# Homo sapiens PEX5L – PEX5-related protein

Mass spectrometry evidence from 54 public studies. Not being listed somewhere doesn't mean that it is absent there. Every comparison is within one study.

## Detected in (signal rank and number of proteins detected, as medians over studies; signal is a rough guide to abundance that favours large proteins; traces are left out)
temporal cortex	#940 of 4800 (2 studies, 810 to 1100)
substantia nigra	#1000 of 5000 (2 studies, 960 to 1100)
premotor cortex	#1000 of 3700 (1 study)
cerebral cortex	#1400 of 5500 (5 studies, 1100 to 2500)
prefrontal cortex	#1700 of 8500 (1 study)
perirhinal cortex	#1300 of 4900 (1 study)
entorhinal cortex	#1400 of 4800 (1 study)
CA1 region of hippocampus	#1500 of 5300 (1 study)
motor cortex	#1200 of 3000 (1 study)
COR-L24 cells	#2100 of 8500 (1 study)
brainstem	#1500 of 4000 (1 study)
dentate gyrus	#1700 of 4900 (1 study)
hippocampus	#1600 of 4200 (3 studies, 1500 to 1600)
hippocampal graft (Homo sapiens with Mus musculus)	#2200 of 7600 (1 study)
white matter	#1500 of 3600 (3 studies, 1300 to 1600)
sensorimotor cortex	#1600 of 3200 (1 study)
trigeminal ganglion	#1400 of 2300 (1 study)
parietal cortex	#1800 of 3700 (1 study)
middle temporal gyrus	#1900 of 3200 (1 study)
cortical organoids	#2700 of 6100 (1 study)
frontal cortex	#2200 of 3900 (4 studies, 1200 to 2500)
brain	#2400 of 4700 (5 studies, 1100 to 3900)
medulloblastoma	#3200 of 8200 (1 study)
medulloblastoma tumor	#3300 of 8300 (1 study)
occipital cortex	#2300 of 3800 (1 study)
temporal lobe	#2300 of 3800 (1 study)
iPSC-derived neurons	#3300 of 7500 (2 studies, 2800 to 3700)
D283 Med cells	#4100 of 9600 (1 study)
MOLT-4 cells	#3200 of 5600 (2 studies, 2500 to 4000)
high-grade glioma	#3100 of 4600 (1 study)
T cells	#3700 of 5400 (1 study)
germinal vesicle oocytes	#3900 of 6000 (1 study)
induced neurons	#5000 of 8700 (2 studies, 4200 to 5800)
NCI-H660 cells	#5800 of 9500 (1 study)
iPSC-derived retinal pigment epithelium	#5300 of 7600 (1 study)
Merkel cell carcinoma xenograft tumor (Homo sapiens with Mus musculus)	#6900 of 11000 (1 study)

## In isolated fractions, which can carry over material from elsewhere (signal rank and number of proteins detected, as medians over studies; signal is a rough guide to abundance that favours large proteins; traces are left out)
cerebral cortex, synaptoneurosomes	#810 of 5400 (1 study)
retina, RIPA buffer extract	#950 of 4600 (1 study)
brain white matter, myelin	#1000 of 4600 (1 study)
angular gyrus, sarkosyl-insoluble fraction	#2000 of 7500 (1 study)

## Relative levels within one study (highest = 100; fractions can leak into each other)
COR-L24 cells 100, TT cells 1

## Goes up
10-week cortical organoids differentiated from human induced pluripotent stem cells vs human induced pluripotent stem cells (UCLiOO017-A-1 line); cortical organoids (IDMA medium) vs undifferentiated iPSCs: quantified only in IDMA organoid (n=3)
10-week cortical organoids differentiated from human induced pluripotent stem cells vs human induced pluripotent stem cells (UCLiOO017-A-1 line); cortical organoids (BrainPhys medium) vs undifferentiated iPSCs: quantified only in BrainPhys organoid (n=3)
human hiPSC-derived Ngn2-induced neurons vs human hiPSCs; Ngn2-induced neurons (18 days) vs hiPSCs: 6.6-fold (n=2)
H9 human embryonic stem cells differentiating into induced neurons by NGN2 induction; day 8 vs day 0 of neuronal differentiation: 2.5-fold (n=2)
H9 human embryonic stem cells differentiating into induced neurons by NGN2 induction; day 10 vs day 0 of neuronal differentiation: 2.5-fold (n=2)
H9 human embryonic stem cells differentiating into induced neurons by NGN2 induction; day 12 vs day 0 of neuronal differentiation: 2.2-fold (n=2)
human iPSC-derived cells carrying doxycycline-inducible NGN2, cultured feeder-free; day 7 of neuronal induction vs undifferentiated iPSCs: quantified only in Day 7 neurons (n=3)
human iPSC-derived cells carrying doxycycline-inducible NGN2, cultured feeder-free; day 14 of neuronal induction vs undifferentiated iPSCs: quantified only in Day 14 neurons (n=3)
human KOLF2.1J iPSCs differentiated into neurons in culture; day 3 of neuronal differentiation vs undifferentiated iPSCs: 4.2-fold (n=5)
human KOLF2.1J iPSCs differentiated into neurons in culture; day 7 of neuronal differentiation vs undifferentiated iPSCs: 14-fold (n=5)
human KOLF2.1J iPSCs differentiated into neurons in culture; day 10 of neuronal differentiation vs undifferentiated iPSCs: 22-fold (n=5)
human KOLF2.1J iPSCs differentiated into neurons in culture; day 14 of neuronal differentiation vs undifferentiated iPSCs: 34-fold (n=5); this study has 2 more such comparisons
human NGN3-inducible iPSC-derived neurons (NGN3m line) differentiated in culture; day 5 vs day 3 of doxycycline-induced NGN3 differentiation: quantified only in Day 5 (n=3)
human LUHMES cells differentiated towards neurons in culture; day 15 of differentiation vs day 0, wild type: quantified only in WT day 15 (n=3)
intact dorsal forebrain-enriched telencephalic organoids grown from human H9 embryonic stem cells; day 90 vs day 60: 1.7-fold (n=3)

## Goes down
brain tissue from human donors; c9+FTLD-TDP vs healthy control: 2-fold (n=10)
frontal cortex tissue homogenates from human donors; cerebral amyloid angiopathy vs non-demented controls (Braak 0-3): 1.7-fold (n=5)
H9 human embryonic stem cells differentiating into induced neurons by NGN2 induction; day 2 vs day 0 of neuronal differentiation: 1.7-fold (n=2)
H9 human embryonic stem cells differentiating into induced neurons by NGN2 induction; day 4 vs day 0 of neuronal differentiation: 1.8-fold (n=2)
human WERI-RB1 retinoblastoma cells; etoposide-resistant WERI-ETOR vs parental WERI-RB1: 4.8-fold (n=5)

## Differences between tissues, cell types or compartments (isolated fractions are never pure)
cortical brain tissue of healthy adult humans; isolated cerebral vessels vs bulk cortical tissue: 3.5-fold lower (n=4)